CELE_F43C9.2 (EF-hand domain-containing protein), Caenorhabditis elegans

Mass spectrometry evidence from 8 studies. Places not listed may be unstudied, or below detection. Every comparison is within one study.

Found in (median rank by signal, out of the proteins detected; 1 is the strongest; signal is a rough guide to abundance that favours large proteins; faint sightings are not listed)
young adult	rank 2000 of 5200 (2 studies, 1900 to 2200)
whole organism	rank 2400 of 4800 (2 studies, 1900 to 2900)
whole body	rank 2400 of 4900 (2 studies, 2300 to 2500)

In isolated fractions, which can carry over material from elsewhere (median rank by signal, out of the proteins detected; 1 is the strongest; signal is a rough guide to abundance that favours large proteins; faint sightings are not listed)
whole-animal lysate, soluble fraction	rank 1200 of 4000 (1 study)

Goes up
added Hsp17 vs no added chaperone, in soluble fraction of lysate from non-synchronized hsp-17 deletion Caenorhabditis elegans heated at 37 °C: 1.6-fold (n=4)
day 5 vs day 1 of adulthood, wild type, in whole adult C. elegans worms: 1.6-fold (n=4)
daf-2(e1370) vs wild type, both at day 15 of adulthood, in whole adult C. elegans worms: 1.9-fold (n=4)
200 µg/mL silica nanoparticles vs water mock control, in whole 4-day-old adult Caenorhabditis elegans EG1285 unc-47p::GFP GABAergic reporter worms: 3-fold (n=6)